## MYBL2 (Myb-related protein B) in Homo sapiens [P10244]

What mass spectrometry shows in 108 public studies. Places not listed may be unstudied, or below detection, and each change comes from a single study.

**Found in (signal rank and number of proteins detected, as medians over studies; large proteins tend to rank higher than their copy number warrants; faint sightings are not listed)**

- hCMEC/D3 cells — rank 400 of 3200 (1 study)
- Ramos cells — rank 2600 of 6800 (1 study)
- Flp-In T-REx 293 cells — rank 2900 of 8300 (1 study)
- trophectoderm-like cells — rank 3300 of 8600 (1 study)
- RC-K8 cells — rank 3200 of 7800 (1 study)
- OCI-Ly1 cells — rank 3200 of 7900 (1 study)
- HPAC cells — rank 3000 of 6100 (1 study)
- K562 cells — rank 3600 of 8100 (3 studies, 3100 to 4500)
- NCI-H929 cells — rank 3700 of 8500 (1 study)
- MOLT-4 cells — rank 3200 of 6100 (1 study)
- NALM-6 cells — rank 3700 of 8100 (1 study)
- D283 Med cells — rank 4100 of 9600 (1 study)
- T-ALL cells — rank 3700 of 7500 (1 study)
- MCF7 and T47D cells — rank 3700 of 7400 (1 study)
- RKO cells — rank 3300 of 5900 (1 study)
- blastocyst — rank 3500 of 5800 (1 study)
- JJN-3 cells — rank 4300 of 8400 (1 study)
- U2OS cells — rank 4200 of 8000 (3 studies, 4000 to 5900)
- HEK293T cells — rank 4200 of 7600 (9 studies, middle half 3100 to 4400)
- Jurkat cells — rank 4400 of 8100 (4 studies, 2900 to 6300)
- breast — rank 3800 of 5900 (1 study)
- OVCAR-8 cells — rank 4100 of 6600 (1 study)
- K029A cells — rank 4100 of 6300 (1 study)
- BT-20 cells — rank 4700 of 8100 (1 study)
- cancer cell lines — rank 4600 of 7300 (1 study)
- GAMG cells — rank 4400 of 6600 (1 study)
- COR-L24 cells — rank 5100 of 8500 (1 study)
- HEK293 cells — rank 5100 of 8500 (8 studies, middle half 4600 to 5500)
- HAP1 cells — rank 5300 of 8300 (2 studies, 4000 to 6500)
- 1321N1 cells — rank 6100 of 11000 (1 study)
- Huh7 cells — rank 6100 of 10000 (2 studies, 6000 to 6100)
- HaCaT cells — rank 5500 of 8400 (1 study)
- PANC-1 cells — rank 5500 of 8400 (1 study)
- T-REx-293 cells — rank 5700 of 8900 (1 study)
- MCF7 cells — rank 5500 of 8300 (3 studies, 2200 to 5600)
- PC-3 cells — rank 5800 of 9000 (1 study)
- LS180 cells — rank 6400 of 11000 (1 study)
- MM.1S cells — rank 5700 of 8300 (1 study)
- MAST109 cells — rank 5800 of 8700 (1 study)
- HCT116 cells — rank 6500 of 11000 (1 study)
- KCNR cells — rank 5900 of 8700 (1 study)
- Mast97 cells — rank 5900 of 8700 (1 study)
- NCI-H660 cells — rank 6300 of 9500 (1 study)
- LNCaP cells — rank 6100 of 8800 (1 study)
- SNU-C5 cells (Homo sapiens with Escherichia coli) — rank 6300 of 9100 (1 study)

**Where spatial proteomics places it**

- nucleus — NCI-H1568 cells, NCI-H1975 cells, NCI-H2009 cells, NCI-H727 cells, HEK293 cells
- nucleosol — HCC827 cells, MCF7 cells, NCI-H322 cells

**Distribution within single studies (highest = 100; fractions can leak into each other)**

- haematopoietic and lymphoid cancer cell lines 100, bone cancer cell lines 90, esophagus cancer cell lines 70, urinary tract cancer cells 58, down to pleura cancer cell lines 15
- BT-20 cells 100, CAL-51 cells 98, HCC38 cells 81, SUM149PT cells 79, down to HCC1419 cells 50
- MDA-MB-453 cells 100, HCC1599 cells 76, HCC2157 cells 74, BT-549 cells 73, down to MDA-MB-231 cells 48
- HPAC cells 100, MIA PaCa-2 cells 28, SW1990 cells 1, PANC-1 cells 1, down to AsPC-1 cells 1
- fractions of neural stem cells: nucleus 100, whole 28, cytosol 10

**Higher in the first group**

- gemcitabine (20 nM, 24 h) vs untreated, in human A375 melanoma cells: 1.8x (n=3)
- EBV infection (2 days) vs uninfected, in primary B cells isolated from human peripheral blood and cultured: 1.9x (n=3)
- EBV infection (4 days) vs uninfected, in primary B cells isolated from human peripheral blood and cultured: 8.4x (n=3)
- EBV infection (7 days) vs uninfected, in primary B cells isolated from human peripheral blood and cultured: 8.3x (n=3)
- EBV infection (14 days) vs uninfected, in primary B cells isolated from human peripheral blood and cultured: 6.9x (n=3)
- EBV infection (28 days) vs uninfected, in primary B cells isolated from human peripheral blood and cultured: 4.7x (n=3)
- heat shock vs control, in crude chromatin fraction of human HEK293 cells: 2.5x (n=3)
- heat shock followed by recovery vs control, in crude chromatin fraction of human HEK293 cells: 2.2x (n=3)
- FLAG-UPF3A overexpression vs wild type, in human HEK293 cells: quantified only in UPF3A overexpression (n=4)
- HBO1 overexpression vs empty vector, in human HEK293T cells: quantified only in HBO1 overexpression (n=3)
- narciclasine (24 h) vs DMSO, in human HMC3 microglial cells: 1.6x (n=3)
- pitavastatin plus GGPP vs pitavastatin alone, in BRAF-inhibitor resistant cells, in human K029A melanoma cells: 1.4x (n=3)
- squamous cell carcinoma vs adenocarcinoma, in early-stage non-small cell lung cancer tumours: 1.4x (n=32)
- large cell carcinoma vs adenocarcinoma, in early-stage non-small cell lung cancer tumours: 1.8x (n=22)
- large cell neuroendocrine carcinoma vs adenocarcinoma, in early-stage non-small cell lung cancer tumours: 2.5x (n=10)
- 3 nM carfilzomib (16 h) vs DMSO, in human OPM2 multiple myeloma cells: 1.5x (n=3)
- PRLX-93936 (500 nM, 10 h) vs DMSO, in human PANC-1 pancreatic cancer cells: 1.5x (n=3)
- 5 uM brequinar (24 h) vs DMSO, in human PaTu-8902 pancreatic cancer cells: 1.5x (n=3)
- DON vs untreated, in human U1 promonocytic cells latently infected with HIV-1: 1.4x (n=3)
- DON plus prostratin vs untreated, in human U1 promonocytic cells latently infected with HIV-1: 1.4x (n=3)
- temozolomide for 3 days vs untreated, in human U251 glioblastoma cells under continuous temozolomide treatment: 2.2x (n=5)
- temozolomide for 6 days vs untreated, in human U251 glioblastoma cells under continuous temozolomide treatment: 2x (n=5)
- temozolomide for 10 days vs untreated, in human U251 glioblastoma cells under continuous temozolomide treatment: 1.5x (n=5)
- DON vs untreated, in human U937 promonocytic cells: 1.4x (n=3)
- DON plus prostratin vs untreated, in human U937 promonocytic cells: 1.5x (n=3)

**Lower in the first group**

- gemcitabine plus JNK-IN-8 vs gemcitabine alone, in human A375 melanoma cells: 2x (n=3)
- vemurafenib (24 h) vs untreated, in human A375 melanoma cells: 2x (n=3)
- gefitinib (48 h) vs untreated, both with control siRNA, in human A431 epidermoid carcinoma cells: 1.6x (n=3)
- covalent PIN1 inhibitor CL41 vs DMSO, in cultured human cells: 1.7x (n=2)
- Torin plus ATR inhibitor vs Torin alone, in cultured human cells (FamB set): 1.5x (n=4)
- orthochromatic stage vs polychromatophilic stage, in FACS-sorted erythroid cells from in vitro differentiation of human CD34+ hematopoietic stem and progenitor cells: quantified only in Poly (n=4)
- gefitinib-resistant HCC827/GR vs parental HCC827, in human HCC827 lung adenocarcinoma cells: quantified only in HCC827 parental (n=3)
- RSL3 vs vehicle (DMSO), in human HT-1080 fibrosarcoma cells: 1.5x (n=3)
- day 4 vs day 0 of neuronal differentiation, in H9 human embryonic stem cells differentiating into induced neurons by NGN2 induction: 1.5x (n=2)
- day 8 vs day 0 of neuronal differentiation, in H9 human embryonic stem cells differentiating into induced neurons by NGN2 induction: 1.7x (n=2)
- day 10 vs day 0 of neuronal differentiation, in H9 human embryonic stem cells differentiating into induced neurons by NGN2 induction: 1.6x (n=2)
- day 12 vs day 0 of neuronal differentiation, in H9 human embryonic stem cells differentiating into induced neurons by NGN2 induction: 1.6x (n=2)
- pitavastatin (24 h) vs DMSO, in BRAF-inhibitor resistant cells, in human K029A melanoma cells: 1.5x (n=3)
- palbociclib (24 h) vs DMSO, in human MM.1S multiple myeloma cells: 2x (n=2)
- YKL-06-102 (24 h) vs DMSO, in human MM.1S multiple myeloma cells: 1.9x (n=2)
- ALKAL2 with lorlatinib vs ALKAL2 alone, 24 h, in human NB1 neuroblastoma cells: 2.4x (n=2)
- IFN-γ (48 h) vs no IFN-γ, both with negative control siRNA, in human NCI-H1944 lung adenocarcinoma cells: 1.3x (n=3)
- IFN-γ (48 h) vs no IFN-γ, both with PTP4A1 siRNA, in human NCI-H1944 lung adenocarcinoma cells: 1.5x (n=3)
- doxycycline-induced CDS2 knockout vs DMSO vehicle, in human OMM2.5 uveal melanoma cells expressing Cas9 with a doxycycline-inducible CDS2 sgRNA: 3.1x (n=3)
- RMC-7977 (24 h) vs DMSO, in human PANC-1 pancreatic cancer cells: 1.7x (n=3)
- RMC-7977 (168 h) vs DMSO, in human PANC-1 pancreatic cancer cells: 2.4x (n=3)
- ZNF217 knockout vs wild type, in human RC-K8 lymphoma cell clones: 1.8x (n=4)
- differentiation for 10 days vs undifferentiated, wild type, in human SH-SY5Y neuroblastoma cells: quantified only in WT undifferentiated (n=3)
- prostratin vs untreated, in human U1 promonocytic cells latently infected with HIV-1: 1.3x (n=3)

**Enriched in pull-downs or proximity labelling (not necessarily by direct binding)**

- N-terminal miniTurbo-SOX10 pull-down vs NLS-miniTurbo control, in streptavidin pull-downs of biotinylated proteins from human A375 melanoma cells expressing miniTurbo-tagged SOX10 vs streptavidin pull-downs of biotinylated proteins from human A375 melanoma cells expressing nuclear-localized miniTurbo: quantified only in mT-SOX10 (n=3)
- BirA*-TLK2 pull-down vs BirA* alone, in streptavidin pull-downs of biotinylated proteins from human AD-293 cells transiently expressing BirA* fusions, grown with biotin: quantified only in TLK2 bait (n=9)
- BirA*-TLK1 pull-down vs BirA* alone, in streptavidin pull-downs of biotinylated proteins from human AD-293 cells transiently expressing BirA* fusions, grown with biotin: quantified only in TLK1 bait (n=3)
- PU.1-BirA vs NLS-BirA, in BirA fusion streptavidin pull-downs from human CTV-1 cells: 3.1x (n=3)
- PU.1 ΔQ-BirA vs NLS-BirA, in BirA fusion streptavidin pull-downs from human CTV-1 cells: 2.5x (n=3)
- anti-IGF2BP3 pull-down vs control IgG, DMSO vehicle, in anti-IGF2BP3 or control IgG immunoprecipitates from human HCT116 cells: quantified only in IGF2BP3 DMSO (n=3)
- anti-IGF2BP3 pull-down vs control IgG, tunicamycin, in anti-IGF2BP3 or control IgG immunoprecipitates from human HCT116 cells: quantified only in IGF2BP3 tunicamycin (n=3)
- anti-IGF2BP3 pull-down with RNase wash vs control IgG, DMSO vehicle, in anti-IGF2BP3 or control IgG immunoprecipitates from human HCT116 cells: quantified only in IGF2BP3 DMSO RNase (n=3)
- FlagBirA*-FBXO38 BioID vs FlagBirA* alone, in streptavidin BioID pull-downs from human Flp-In T-REx 293 cells: 69x (n=2)
- EHMT2-BirA*Flag pull-down vs BirA*Flag alone, in streptavidin pull-downs from human HEK293 cells: quantified only in EHMT2 BioID (n=3)
- BirA*-LSD1 pull-down vs BirA*-NLS, in streptavidin pull-downs from human HEK293T cells transiently expressing BirA* fusion proteins: 2.5x (n=3)
- BirA*-CoREST1 pull-down vs BirA*-NLS, in streptavidin pull-downs from human HEK293T cells transiently expressing BirA* fusion proteins: 2.1x (n=3)
- BirA*-PHF21A pull-down vs BirA*-NLS, in streptavidin pull-downs from human HEK293T cells transiently expressing BirA* fusion proteins: 6.9x (n=3)
- GFP-TRIB3 N-terminal deletion pull-down vs GFP alone, in anti-GFP pull-downs from human HEK293T cells transiently expressing GFP-fusion proteins: 11x (n=3)
- GFP-TRIB3 C-terminal deletion pull-down vs GFP alone, in anti-GFP pull-downs from human HEK293T cells transiently expressing GFP-fusion proteins: 8.3x (n=3)
- PSMA4-BirA* pull-down vs BirA* alone, in streptavidin pull-downs from human HEK293T (Flp-In T-REx 293) cells with tetracycline-induced expression of the biotin ligase BirA*, grown with biotin: 2.6x (n=4)
- TRMT112-BirA* pull-down vs BirA* alone, in BioID streptavidin pull-downs from human HEK293T cells: 8.3x (n=5)
- TRMT112-BirA* pull-down vs eGFP-BirA*, in BioID streptavidin pull-downs from human HEK293T cells: 5.2x (n=5)
- MAFG miniTurbo pull-down (DMSO) vs NLS-miniTurbo control, in streptavidin pull-downs of biotinylated proteins from human HEK293T cells expressing miniTurbo fusions: 31x (n=2)
- ZNF746 miniTurbo pull-down (DMSO) vs NLS-miniTurbo control, in streptavidin pull-downs of biotinylated proteins from human HEK293T cells expressing miniTurbo fusions: quantified only in ZNF746 DMSO (n=3)
- NUDT5 Y74F-3xFlag pull-down vs untagged control pull-down, in anti-FLAG pull-downs from human HEK293T cells: 3x (n=3, technical repeats)
- FOXA1-BioID vs GFP-BioID, in streptavidin pull-downs of BioID fusions from human LNCaP cells: 4.4x (n=3)
- EVI1 IP vs IgG IP, in 4x PLASS control cells, in anti-EVI1 immunoprecipitates from nuclear lysates of human MUTZ3 cells vs IgG control immunoprecipitates from nuclear lysates of human MUTZ3 cells: quantified only in EVI1 IP PLASS (n=3)
- EVI1 IP vs IgG IP, in 4x PLDLS cells, in anti-EVI1 immunoprecipitates from nuclear lysates of human MUTZ3 cells vs IgG control immunoprecipitates from nuclear lysates of human MUTZ3 cells: quantified only in EVI1 IP PLDLS (n=3)
- C/EBPα p42-BirA vs BirA alone, in neutravidin pull-downs of biotinylated proteins from human NB4 cells expressing BirA ligase: 12x (n=8)
- C/EBPα p30-BirA vs BirA alone, in neutravidin pull-downs of biotinylated proteins from human NB4 cells expressing BirA ligase: 11x (n=4)
- TurboID-Δ133p53β pull-down vs TurboID alone, in streptavidin pull-downs from human U2OS Flp-In T-REx cells expressing TurboID fusions, induced with tetracycline for 24 h: 2.2x (n=3)

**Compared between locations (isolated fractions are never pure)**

- nucleus vs whole cell input, in human neural stem cells: 3.5x higher (n=4)
- nucleus vs cytosol, in human neural stem cells: 10x higher (n=4)

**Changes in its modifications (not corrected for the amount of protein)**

- K648 acetylation (P10244): KANSL2 knockout vs wild type, in human JJN3 multiple myeloma cells: 1.3x lower (n=4)
- S241 phosphorylation (P10244): MRTX1257 (24 h) vs DMSO, in human NCI-H358 lung cancer cells: 1.3x lower (n=4)
- S241 phosphorylation (P10244): activation for 6 h vs unstimulated, in human Jurkat T cells: 2.4x lower (n=3)
- S241 phosphorylation (P10244): insulin (10 nM, 15 min) vs unstimulated, in human SH-SY5Y neuroblastoma cells, serum-starved for 4 h: 1.5x higher (n=5)
- S241 phosphorylation (P10244): additional 10% serum (10 min) vs untreated, in human SU-DHL-4 cells: 10x higher (n=4)
- S282 phosphorylation (P10244): MRTX1257 (24 h) vs DMSO, in human MIA PaCa-2 pancreatic cancer cells: 1.5x lower (n=4)
- S282 phosphorylation (P10244): copanlisib plus subasumstat (24 h) vs vehicle control (24 h), in human pancreatic ductal adenocarcinoma cells: 1.9x lower (n=3)
- S393 phosphorylation (P10244): copanlisib plus subasumstat (24 h) vs vehicle control (24 h), in human pancreatic ductal adenocarcinoma cells: 1.7x lower (n=3)
- S421 phosphorylation (P10244): copanlisib plus subasumstat (24 h) vs vehicle control (24 h), in human pancreatic ductal adenocarcinoma cells: 2.4x lower (n=3)
- S452 phosphorylation (P10244): 10% serum (10 min) vs untreated, in human MIA PaCa-2 cells: 8.9x lower (n=4)
- S452 phosphorylation (P10244): vvDD-IL2 vaccinia virus infection vs mock, in human PANC-1 pancreatic carcinoma cells: 1.8x lower (n=4)
- S585 phosphorylation (P10244): 10% serum (10 min) vs untreated, in human BT-474 cells: 5.2x higher (n=4)
- S585 phosphorylation (P10244): 10% serum (10 min) vs untreated, in human DLD-1 cells: 6.7x higher (n=4)
- T266 phosphorylation (P10244): MRTX1257 (24 h) vs DMSO, in human NCI-H358 lung cancer cells: 1.8x lower (n=4)
- T266 phosphorylation (P10244): MRTX1257 (24 h) vs DMSO, in human MIA PaCa-2 pancreatic cancer cells: 1.8x lower (n=4)
- T266 phosphorylation (P10244): 4 days vs 0 min of differentiation, in human pluripotent stem cells differentiating into cerebral organoids: 1.4x higher (n=4)
- T266 phosphorylation (P10244): LB-100 (4 µM, 12 h) vs untreated, in human SW-480 colorectal adenocarcinoma cells: 1.5x lower (n=4)
- T405 phosphorylation (P10244): MRTX1257 (24 h) vs DMSO, in human MIA PaCa-2 pancreatic cancer cells: 1.7x lower (n=4)
- T424 phosphorylation (P10244): copanlisib (24 h) vs vehicle control (24 h), in human pancreatic ductal adenocarcinoma cells: 2x lower (n=3)
- T424 phosphorylation (P10244): copanlisib plus subasumstat (24 h) vs vehicle control (24 h), in human pancreatic ductal adenocarcinoma cells: 2.2x lower (n=3)
- T440 phosphorylation (P10244): 30 min anti-IgM stimulation vs unstimulated, both with DMSO solvent, in human BL-2 Burkitt lymphoma cells: 1.9x lower (n=2)
- T440 phosphorylation (P10244): copanlisib (24 h) vs vehicle control (24 h), in human pancreatic ductal adenocarcinoma cells: 2x lower (n=3)
- T440 phosphorylation (P10244): copanlisib plus subasumstat (24 h) vs vehicle control (24 h), in human pancreatic ductal adenocarcinoma cells: 1.9x lower (n=3)
- T487 phosphorylation (P10244): 30 min anti-IgM stimulation vs unstimulated, both with DMSO solvent, in human BL-2 Burkitt lymphoma cells: 2.4x lower (n=2)
- T487 phosphorylation (P10244): MRTX1257 (24 h) vs DMSO, in human NCI-H358 lung cancer cells: 1.8x lower (n=4)
- T487 phosphorylation (P10244): vvDD-IL2 vaccinia virus infection vs mock, in human PANC-1 pancreatic carcinoma cells: 2.7x lower (n=4)
- T487 phosphorylation (P10244): copanlisib (24 h) vs vehicle control (24 h), in human pancreatic ductal adenocarcinoma cells: 2.4x lower (n=3)
- T487 phosphorylation (P10244): copanlisib plus subasumstat (24 h) vs vehicle control (24 h), in human pancreatic ductal adenocarcinoma cells: 2x lower (n=3)
- T505 phosphorylation (P10244): 10% serum (10 min) vs untreated, in human BT-474 cells: 3.3x lower (n=4)
- T505 phosphorylation (P10244): 10% serum (10 min) vs untreated, in human HaCaT cells: 5.1x lower (n=4)
- T505 phosphorylation (P10244): vvDD-IL2 vaccinia virus infection vs mock, in human PANC-1 pancreatic carcinoma cells: 3.3x lower (n=4)
- T505 phosphorylation (P10244): copanlisib (24 h) vs vehicle control (24 h), in human pancreatic ductal adenocarcinoma cells: 2.2x lower (n=3)
- T505 phosphorylation (P10244): copanlisib plus subasumstat (24 h) vs vehicle control (24 h), in human pancreatic ductal adenocarcinoma cells: 2x lower (n=3)
- T505 phosphorylation (P10244): DYRK1A(WT)-SFB overexpression vs parental, in human RPE-1 retinal pigment epithelial cells: 2.3x lower (n=4)
- T505 phosphorylation (P10244): kinase-dead DYRK1A(K188R)-SFB vs wild-type DYRK1A-SFB overexpression, in human RPE-1 retinal pigment epithelial cells: 1.9x higher (n=4)
- T505 phosphorylation (P10244): 4 days vs 0 min of differentiation, in human pluripotent stem cells differentiating into cerebral organoids: 1.5x lower (n=4)
- T505 phosphorylation (P10244): 8 days vs 0 min of differentiation, in human pluripotent stem cells differentiating into cerebral organoids: 1.5x lower (n=4)
- T518 phosphorylation (P10244): bFGF (50 ng/ml, 5 min) vs PBS, both with Prostetin pretreatment, in human D425 medulloblastoma cells: 1.3x higher (n=3)
- T520 phosphorylation (P10244): HBSS starvation (1 h) vs fed DMEM, in human A549 cells: 2.6x lower (n=6)
- T538 phosphorylation (P10244): 30 min anti-IgM stimulation vs unstimulated, both with DMSO solvent, in human BL-2 Burkitt lymphoma cells: 2.6x lower (n=2)
- T538 phosphorylation (P10244): 10% serum (10 min) vs untreated, in human BT-474 cells: 4.4x lower (n=4)
- T538 phosphorylation (P10244): MRTX1257 (24 h) vs DMSO, in human NCI-H358 lung cancer cells: 2x lower (n=4)
- T538 phosphorylation (P10244): glucagon vs vehicle, in human hepatocellular carcinoma cells, phosphopeptide-enriched: 2.4x lower (n=4)
- T538 phosphorylation (P10244): MRTX1257 (24 h) vs DMSO, in human MIA PaCa-2 pancreatic cancer cells: 2.7x lower (n=4)
- T538 phosphorylation (P10244): 10% serum (10 min) vs untreated, in human MIA PaCa-2 cells: 3.7x lower (n=4)